## actba (Actin, cytoplasmic 1), Danio rerio

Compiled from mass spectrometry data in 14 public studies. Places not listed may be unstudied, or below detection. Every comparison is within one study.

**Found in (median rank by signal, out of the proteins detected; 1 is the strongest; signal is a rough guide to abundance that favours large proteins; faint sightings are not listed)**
sperm | rank 6 of 4700 (1 study)
endothelial cells | rank 4 of 2000 (1 study)
atrium | rank 31 of 5300 (1 study)
eye | rank 13 of 560 (1 study)
larval trunk | rank 43 of 5700 (1 study)
ventricle | rank 87 of 5000 (1 study)
gut | rank 30 of 480 (1 study)
heart ventricle | rank 58 of 440 (1 study)
embryo | rank 180 of 4100 (2 studies, 13 to 350)
retina | rank 150 of 1300 (1 study)
heart atrium | rank 380 of 830 (1 study)
brain | rank 490 of 710 (1 study)
gastrointestinal tract | rank 870 of 1700 (1 study)

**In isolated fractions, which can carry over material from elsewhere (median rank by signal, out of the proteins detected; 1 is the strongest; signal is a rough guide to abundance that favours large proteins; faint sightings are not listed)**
skeletal muscle, mitochondria | rank 93 of 1100 (1 study)
heart ventricle, half-decellularized extracellular matrix | rank 58 of 370 (1 study)
heart ventricle, decellularized extracellular matrix | rank 80 of 360 (1 study)